## PGF2a

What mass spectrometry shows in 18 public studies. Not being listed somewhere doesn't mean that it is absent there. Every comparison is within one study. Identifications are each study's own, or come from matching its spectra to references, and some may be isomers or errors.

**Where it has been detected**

- blood plasma (Homo sapiens)  4 studies
- blood serum (Mus musculus)  2 studies
- corpus luteum (Bos taurus)  1 study
- umbilical cord blood plasma (Homo sapiens)  1 study
- feces (Homo sapiens)  1 study
- bronchoalveolar lavage fluid (Macaca mulatta)  1 study
- blood plasma (Macaca mulatta)  1 study
- left lung (Macaca mulatta)  1 study
- right lung (Macaca mulatta)  1 study
- trachea (Macaca mulatta)  1 study
- heart (Mus musculus)  1 study
- RAW264.7 cells (Mus musculus)  1 study
- adipose tissue (Mus musculus)  1 study
- C10 cells (Mus musculus)  1 study
- colon (Mus musculus)  1 study
- blood plasma (Mus musculus)  1 study
- blood plasma (Ovis aries)  1 study
- adipose tissue (Ovis aries)  1 study
- pulmonary artery (Ovis aries)  1 study
- colon (Rattus norvegicus)  1 study

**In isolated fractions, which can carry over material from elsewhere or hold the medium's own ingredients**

- platelets, platelet releasate (Homo sapiens)  1 study

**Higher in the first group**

- PAH mixture vs DMSO, 8 h [mouse C10 alveolar type II epithelial cells]: 3.9× (n=4)
- high-fat diet vs low-fat diet, in wild type [colon of female Pla2g10+/+ mice]: 2.6× (n=8)

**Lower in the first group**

- EPA-FFA vs control diet [tumor-adjacent normal colon of male F344 Pirc rats]: 3.7× (n=7)
- high-dose TP-252 vs control diet [tumor-adjacent normal colon of male F344 Pirc rats]: 2.8× (n=7)
- high-dose TP-252 plus naproxen vs control diet [tumor-adjacent normal colon of male F344 Pirc rats]: 2.9× (n=7)